== Ecto-NOX disulfide-thiol exchanger 1 (ENOX1), Homo sapiens ==

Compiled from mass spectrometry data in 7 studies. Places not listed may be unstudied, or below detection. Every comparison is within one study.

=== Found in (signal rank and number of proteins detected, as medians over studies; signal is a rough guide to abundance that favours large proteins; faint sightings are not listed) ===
mesenchymal stem cells | no. 4000 of 6300 (1 study)
VCaP cells | no. 4900 of 7100 (1 study)
Mast97 cells | no. 6100 of 8700 (1 study)

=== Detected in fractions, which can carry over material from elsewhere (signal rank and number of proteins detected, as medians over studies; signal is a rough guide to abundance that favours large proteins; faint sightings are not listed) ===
T47D cells, mitochondria | no. 500 of 2100 (1 study)

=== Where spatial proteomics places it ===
nucleus (UniProt gives cell membrane and secreted) | NCI-H727 cells

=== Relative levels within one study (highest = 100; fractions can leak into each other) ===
A3 cells 100, 697 cells 90, ALL-PO cells 41, TALL-104 cells 39, down to KARPAS-45 cells 14

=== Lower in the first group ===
1 nM R1881 for 14 h vs DMSO [human VCaP prostate cancer cells after 2 days in hormone-deprived medium]: 1.7x (n=3)
1 nM R1881 for 28 h vs DMSO [human VCaP prostate cancer cells after 2 days in hormone-deprived medium]: 1.7x (n=3)

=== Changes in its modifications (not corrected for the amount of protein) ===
S254 phosphorylation (Q8TC92): 10% serum (10 min) vs untreated [human cardiac myocytes (HCM) in culture]: 1.6x lower (n=4)